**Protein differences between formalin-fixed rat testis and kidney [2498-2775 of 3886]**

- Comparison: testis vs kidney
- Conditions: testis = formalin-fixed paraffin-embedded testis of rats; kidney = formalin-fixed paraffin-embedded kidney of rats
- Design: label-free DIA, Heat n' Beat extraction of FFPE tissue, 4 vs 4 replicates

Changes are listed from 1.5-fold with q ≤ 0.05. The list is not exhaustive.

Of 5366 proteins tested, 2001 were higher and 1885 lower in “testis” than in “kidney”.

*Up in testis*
Gene,Description,Fold change
Ddx46,Probable ATP-dependent RNA helicase DDX46,2.2×
Sf3a3,"Splicing factor 3a, subunit 3",2.2×
Nelfb,Negative elongation factor complex member B,2.2×
Abhd6,acylglycerol lipase,2.2×
Ppp1r37,Protein phosphatase 1 regulatory subunit 37,2.2×
Bsdc1,BSD domain containing 1,2.2×
Zfp593,Zinc finger protein 593,2.2×
Sfr1,Swi5-dependent recombination DNA repair protein 1 homolog,2.2×
Col6a6,Collagen type VI alpha 6 chain,2.2×
Cpeb3,Cytoplasmic polyadenylation element binding protein 3,2.2×
Rbm15,RNA-binding protein 15,2.2×
Tsc22d1,,2.2×
G6pc1,Proteasome activator complex subunit 3,2.2×
Fasn,Fatty acid synthase,2.2×
Ddrgk1,DDRGK domain-containing protein 1,2.2×
Ube2b,E2 ubiquitin-conjugating enzyme,2.2×
Linc00176,Pre-mRNA-processing factor 6,2.2×
Hprt1,Hypoxanthine-guanine phosphoribosyltransferase,2.2×
Slc4a7,Sodium bicarbonate cotransporter 3,2.2×
Actl6a,Actin-like protein 6A,2.2×
Tdrd3,Tudor domain-containing protein 3,2.2×
Otulin,ubiquitinyl hydrolase 1,2.2×
Dxo,Decapping and exoribonuclease protein,2.2×
Rad23a,UV excision repair protein RAD23,2.2×
Cstf2,Cleavage stimulation factor subunit 2,2.2×
Zfr,Zinc finger RNA-binding protein,2.2×
Cog5,Conserved oligomeric Golgi complex subunit 5,2.2×
Smchd1,Structural maintenance of chromosomes flexible hinge domain containing 1,2.2×
Aif1,Allograft inflammatory factor 1,2.2×
Cops8,COP9 signalosome complex subunit 8,2.2×
Aplp2,Amyloid beta precursor like protein 2,2.2×
Adrm1,Proteasomal ubiquitin receptor ADRM1,2.2×
Crat,Carnitine O-acetyltransferase,2.2×
Nup93,Nuclear pore complex protein Nup93,2.2×
Man2a2,Alpha-mannosidase,2.2×
Erp29,Endoplasmic reticulum resident protein 29,2.2×
Sart1,U4/U6.U5 tri-snRNP-associated protein 1,2.2×
Gid8,,2.2×
Golga4,Golgin subfamily A member 4,2.2×
Stx17,Syntaxin-17,2.2×
Dcn,Decorin,2.2×
Ttc30a,,2.2×
Ercc4,DNA repair endonuclease XPF,2.2×
Nenf,Neudesin,2.2×
Rtf1,RNA polymerase-associated protein RTF1 homolog,2.2×
Pdpk1,3-phosphoinositide-dependent protein kinase 1,2.2×
Nck1,Cytoplasmic protein,2.2×
Abracl,,2.2×
Dcaf8,DDB1- and CUL4-associated factor 8,2.2×
Snrpb,Small nuclear ribonucleoprotein-associated protein B,2.2×
Snw1,SNW domain-containing protein 1,2.2×
Elob,Elongin-B,2.2×
Cpsf1,Cleavage and polyadenylation specific factor 1,2.2×
Srsf10,Serine and arginine rich splicing factor 10,2.2×
Txndc9,Thioredoxin domain-containing protein 9,2.2×
Chmp4b,Charged multivesicular body protein 4B,2.2×
Spcs3,Signal peptidase complex subunit 3,2.2×
Hsp90aa1-ps16,"Heat shock protein 90 alpha family class A member 1, pseudogene 16",2.2×
Creld2,Protein disulfide isomerase Creld2,2.1×
Cnp,"2',3'-cyclic-nucleotide 3'-phosphodiesterase",2.1×
U2surp,U2 snRNP-associated SURP domain containing,2.1×
Snrpd3,,2.1×
Rnf114,E3 ubiquitin-protein ligase RNF114,2.1×
Qtrt1,Queuine tRNA-ribosyltransferase catalytic subunit 1,2.1×
Mta1,Metastasis-associated protein MTA1,2.1×
Ctr9,RNA polymerase-associated protein CTR9 homolog,2.1×
Mapre1,Microtubule-associated protein RP/EB family member 1,2.1×
Ube2l3,E2 ubiquitin-conjugating enzyme,2.1×
Snrnp70,U1 small nuclear ribonucleoprotein 70 kDa,2.1×
Gtf2f1,General transcription factor IIF subunit 1,2.1×
Phax,Phosphorylated adapter RNA export protein,2.1×
Ints6,Integrator complex subunit 6,2.1×
Ccdc97,Coiled-coil domain containing 97,2.1×
Snrnp40,U5 small nuclear ribonucleoprotein 40 kDa protein,2.1×
Igf2bp3,Insulin-like growth factor 2 mRNA binding protein 3,2.1×
Skic2,,2.1×
Gorasp2,Golgi reassembly stacking protein 2,2.1×
Taf15,TATA-box binding protein associated factor 15,2.1×
Pcif1,mRNA (2'-O-methyladenosine-N(6)-)-methyltransferase,2.1×
Iws1,Protein IWS1 homolog,2.1×
Fdft1,Squalene synthase,2.1×
Dnah17,Dynein axonemal heavy chain 17,2.1×
Tbl3,Transducin beta-like protein 3,2.1×
Pias2,"Protein inhibitor of activated STAT, 2",2.1×
Sh3gl1,Endophilin-A2,2.1×
Ubr4,E3 ubiquitin-protein ligase UBR4,2.1×
Pin1,,2.1×
Cstf3,Cleavage stimulation factor subunit 3,2.1×
Cav1,Caveolin-1,2.1×
Cops6,COP9 signalosome complex subunit 6,2.1×
Gcn1,Stalled ribosome sensor GCN1,2.1×
Cops5,COP9 signalosome complex subunit 5,2.1×
Prkaca,cAMP-dependent protein kinase catalytic subunit alpha,2.1×
Rbm5,RNA-binding protein 5,2.1×
Nelfcd,Negative elongation factor complex member C/D,2.1×
Trappc6b,Trafficking protein particle complex subunit 6B,2.1×
Pdia6,Protein disulfide-isomerase A6,2.1×
Dctn5,,2.1×
Sub1,Activated RNA polymerase II transcriptional coactivator p15,2.1×
Srrm1,Serine and arginine repetitive matrix 1,2.1×
Tbc1d1,,2.1×
Xpo5,Exportin-5,2.1×
Aimp2,Aminoacyl tRNA synthase complex-interacting multifunctional protein 2,2.1×
Bptf,Bromodomain PHD finger transcription factor,2.1×
Nelfa,Negative elongation factor complex member A,2.1×
Borcs7,,2.1×
Vdac3,Non-selective voltage-gated ion channel VDAC3,2.1×
H1-1,Histone H1.1,2.1×
Myg1,MYG1 exonuclease,2.1×
Impdh2,Inosine-5'-monophosphate dehydrogenase 2,2.1×
Ubap2,Ubiquitin-associated protein 2,2.1×
Eif2b2,Translation initiation factor eIF2B subunit beta,2.1×
Srsf2,Serine/arginine-rich splicing factor 2,2.1×
Ube2z,Ubiquitin-conjugating enzyme E2 Z,2.1×
Csnk2b,Casein kinase II subunit beta,2.1×
Ddx5,,2.1×
Psmd9,26S proteasome non-ATPase regulatory subunit 9,2.1×
Exosc9,Exosome complex component RRP45,2.1×
Lig3,DNA ligase,2.1×
Rab3gap2,RAB3 GTPase activating non-catalytic protein subunit 2,2.1×
Usp40,ubiquitinyl hydrolase 1,2.1×
Celf2,"CUGBP, Elav-like family member 2",2.1×
Polr1c,,2.1×
Mcat,Malonyl-CoA-acyl carrier protein transacylase,2.1×
Ubr5,E3 ubiquitin-protein ligase UBR5,2.1×
Ddb1,Damage-specific DNA binding protein 1,2.1×
Cnot10,CCR4-NOT transcription complex subunit 10,2.1×
Hook1,Hook microtubule-tethering protein 1,2.1×
Ubl4a,Ubiquitin-like protein 4A,2.1×
Camk2g,Calcium/calmodulin-dependent protein kinase type II subunit gamma,2.1×
Alkbh3,Alpha-ketoglutarate-dependent dioxygenase alkB homolog 3,2.1×
Htatsf1,17S U2 SnRNP complex component HTATSF1,2.1×
Pafah1b1,Platelet-activating factor acetylhydrolase IB subunit alpha,2.1×
Tprn,Taperin,2.1×
Hnrnpd,Heterogeneous nuclear ribonucleoprotein D0,2.1×
Rpa3,Replication protein A3,2×
Rcc2,Protein RCC2,2×
Ascc3,Activating signal cointegrator 1 complex subunit 3,2×
Hbs1l,HBS1-like protein,2×

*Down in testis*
Gene,Protein name,Fold change
Nmnat3,,2.5×
Pygl,"Glycogen phosphorylase, liver form",2.5×
Bid,BH3-interacting domain death agonist,2.5×
Tmed5,LRRG00120,2.5×
Dennd10,DENN domain containing 10,2.5×
Sh3bgrl2,SH3 domain-binding glutamic acid-rich-like protein,2.5×
Agap3,"Arf-GAP with GTPase, ANK repeat and PH domain-containing protein 3",2.5×
Flnc,Filamin-C,2.5×
Capns1,Calpain small subunit 1,2.5×
Tln2,Talin 2,2.5×
Slc25a45,"Solute carrier family 25, member 45",2.5×
Trim56,E3 ubiquitin-protein ligase TRIM56,2.5×
Zbtb8os,Protein archease,2.5×
Tnks1bp1,Tankyrase 1 binding protein 1,2.5×
Slc9a6,Sodium/hydrogen exchanger 6,2.5×
Glrx5,"Glutaredoxin-related protein 5, mitochondrial",2.5×
Coq9,"Ubiquinone biosynthesis protein COQ9, mitochondrial",2.5×
Sorbs1,Sorbin and SH3 domain containing 1,2.5×
Fars2,"Phenylalanine--tRNA ligase, mitochondrial",2.5×
Cox7c,"Cytochrome c oxidase subunit 7C, mitochondrial",2.5×
H1-5,Histone H1.5,2.5×
Alad,Delta-aminolevulinic acid dehydratase,2.5×
Gusb,Beta-glucuronidase,2.5×
Ivns1abp,Influenza virus NS1A binding protein,2.5×
Nipsnap2,Glioblastoma amplified sequence,2.5×
Arpc3,Actin-related protein 2/3 complex subunit 3,2.5×
Trim5,Tripartite motif-containing 5,2.5×
Pitrm1,"Presequence protease, mitochondrial",2.5×
Washc4,WASH complex subunit 4,2.5×
Coa7,Cytochrome c oxidase assembly factor 7,2.5×
Thbs1,Thrombospondin-1,2.4×
Ttr,Transthyretin,2.4×
Rab34,Ras-related protein Rab-34,2.4×
Slc2a1,"Solute carrier family 2, facilitated glucose transporter member 1",2.4×
Osbpl8,Oxysterol-binding protein,2.4×
Mettl26,Methyltransferase-like 26,2.4×
Vwa1,von Willebrand factor A domain-containing protein 1,2.4×
Por,NADPH--cytochrome P450 reductase,2.4×
Cyfip1,Cytoplasmic FMR1-interacting protein,2.4×
Gatd1,Glutamine amidotransferase-like class 1 domain-containing protein 1,2.4×
Irf2bpl,Probable E3 ubiquitin-protein ligase IRF2BPL,2.4×
Ddx25,ATP-dependent RNA helicase DDX25,2.4×
Rufy1,RUN and FYVE domain-containing protein 1,2.4×
Aldh9a1,,2.4×
Phb1,Prohibitin 1,2.4×
Cyb5r3,NADH-cytochrome b5 reductase 3,2.4×
Cnnm3,Metal transporter,2.4×
Septin8,Septin,2.4×
Cpm,,2.4×
Hsdl2,Hydroxysteroid dehydrogenase-like protein 2,2.4×
Trim25,E3 ubiquitin/ISG15 ligase TRIM25,2.4×
Mrpl4,Large ribosomal subunit protein uL4m,2.4×
Ktn1,Kinectin 1,2.4×
Rab24,"RAB24, member RAS oncogene family",2.4×
Scp2,Sterol carrier protein 2,2.4×
Pard6b,Par-6 family cell polarity regulator beta,2.4×
Arhgef12,Rho guanine nucleotide exchange factor 12,2.4×
Coq8a,"Atypical kinase COQ8A, mitochondrial",2.4×
Mri1,Methylthioribose-1-phosphate isomerase,2.4×
Eps8,Epidermal growth factor receptor kinase substrate 8,2.4×
Mrc2,C-type mannose receptor 2,2.4×
Fblim1,Filamin-binding LIM protein 1,2.4×
Vnn1,Pantetheinase,2.4×
Rps6ka3,Ribosomal protein S6 kinase,2.4×
Cox6c2,Cytochrome c oxidase subunit 6C-2,2.4×
Mrps26,Small ribosomal subunit protein mS26,2.4×
Galns,N-acetylgalactosamine-6-sulfatase,2.4×
Rhot2,Mitochondrial Rho GTPase 2,2.4×
Nampt,Nicotinamide phosphoribosyltransferase,2.4×
Cluh,Clustered mitochondria protein homolog,2.4×
Iqgap1,,2.4×
Arpc5,Actin-related protein 2/3 complex subunit 5,2.4×
Enpp1,Ectonucleotide pyrophosphatase/phosphodiesterase family member 1,2.4×
Ech1,"Delta(3,5)-Delta(2,4)-dienoyl-CoA isomerase, mitochondrial",2.4×
Lmna,Lamin A/C,2.4×
Ciao2a,,2.4×
Maip1,"m-AAA protease-interacting protein 1, mitochondrial",2.3×
Mink1,Misshapen-like kinase 1,2.3×
Emc7,Endoplasmic reticulum membrane protein complex subunit 7,2.3×
Papss2,,2.3×
Lap3,Cytosol aminopeptidase,2.3×
Cdh5,,2.3×
Gba1,Glucosylceramidase,2.3×
Sptb,Spectrin beta chain,2.3×
Tln1,Talin 1,2.3×
Me3,Malic enzyme,2.3×
Osbpl1a,Oxysterol-binding protein-related protein 1,2.3×
Tmod3,Tropomodulin 3,2.3×
Lcn12,,2.3×
Samhd1,Deoxynucleoside triphosphate triphosphohydrolase SAMHD1,2.3×
Timm9,Mitochondrial import inner membrane translocase subunit Tim9,2.3×
Zdhhc5,Palmitoyltransferase ZDHHC5,2.3×
Tgm2,Protein-glutamine gamma-glutamyltransferase 2,2.3×
Akap9,A-kinase anchoring protein 9,2.3×
Alcam,CD166 antigen,2.3×
Hdac6,Protein deacetylase HDAC6,2.3×
Bhmt,Betaine--homocysteine S-methyltransferase 1,2.3×
Cox5a,"Cytochrome c oxidase subunit 5A, mitochondrial",2.3×
Nrp1,Neuropilin-1,2.3×
Araf,Serine/threonine-protein kinase A-Raf,2.3×
Sat2,Spermidine/spermine N1-acetyltransferase family member 2,2.3×
Mrps6,Small ribosomal subunit protein bS6m,2.3×
Trio,Triple functional domain protein,2.3×
Mrpl20,Large ribosomal subunit protein bL20m,2.3×
Crtap,Cartilage associated protein,2.3×
Pmm2,Phosphomannomutase,2.3×
Mrps28,,2.3×
Atp6v0a1,V-type proton ATPase 116 kDa subunit a 1,2.3×
Macrod1,Mono-ADP ribosylhydrolase 1,2.3×
Rhog,Rho-related GTP-binding protein RhoG,2.3×
Srr,Serine racemase,2.3×
Osbpl3,Oxysterol-binding protein,2.3×
Ndufab1,Acyl carrier protein,2.3×
Commd2,COMM domain containing 2,2.3×
Tln2,,2.3×
Sod1,Superoxide dismutase [Cu-Zn],2.3×
Grk5,G protein-coupled receptor kinase 5,2.3×
Abcg3l4,"ATP-binding cassette, subfamily G (WHITE), member 3-like 4",2.3×
Hspa9,"Stress-70 protein, mitochondrial",2.3×
Apcs,Serum amyloid P-component,2.3×
Pdhb,"Pyruvate dehydrogenase E1 component subunit beta, mitochondrial",2.3×
Psme2,Proteasome activator complex subunit 2,2.3×
Ccdc90b,"Coiled-coil domain-containing protein 90B, mitochondrial",2.3×
Ank2,,2.3×
Miga2,Mitoguardin 2,2.3×
Snx4,Sorting nexin-4,2.3×
Serpinc1,Serpin family C member 1,2.3×
C2cd2l,C2CD2-like,2.3×
Arhgef18,Rho/Rac guanine nucleotide exchange factor 18,2.3×
Vps35l,VPS35 endosomal protein-sorting factor-like,2.3×
Gys1,"Glycogen [starch] synthase, muscle",2.3×
Pura,Purine rich element binding protein A,2.3×
Isoc1,Isochorismatase domain-containing protein 1,2.3×
Ddt,D-dopachrome decarboxylase,2.3×
Rtn4ip1,,2.3×
G6pdx,Glucose-6-phosphate 1-dehydrogenase,2.3×
Mrps27,,2.3×
Mavs,Mitochondrial antiviral-signaling protein,2.3×
Grpel1,"GrpE protein homolog 1, mitochondrial",2.3×